**serpinb11 – Serpin peptidase inhibitor, clade B (ovalbumin), member 11, Xenopus tropicalis [A0A6I8QEI3]**

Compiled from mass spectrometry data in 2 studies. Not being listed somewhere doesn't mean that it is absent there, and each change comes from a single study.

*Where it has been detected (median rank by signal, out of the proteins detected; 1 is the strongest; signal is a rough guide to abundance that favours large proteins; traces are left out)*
- toe tip | no. 120 of 2300 (1 study)
- back skin | no. 160 of 2100 (1 study)
- toe tip with claw | no. 330 of 2100 (1 study)

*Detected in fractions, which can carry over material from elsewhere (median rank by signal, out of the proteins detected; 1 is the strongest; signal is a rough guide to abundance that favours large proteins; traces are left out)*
- skin, stratum corneum | no. 130 of 1200 (1 study)

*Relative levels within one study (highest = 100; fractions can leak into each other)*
- toe tip 100, back skin 95, toe tip with claw 41

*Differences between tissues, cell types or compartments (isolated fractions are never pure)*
- clawed inner toe tips vs back skin, in Xenopus tropicalis: 2.1-fold lower (n=3)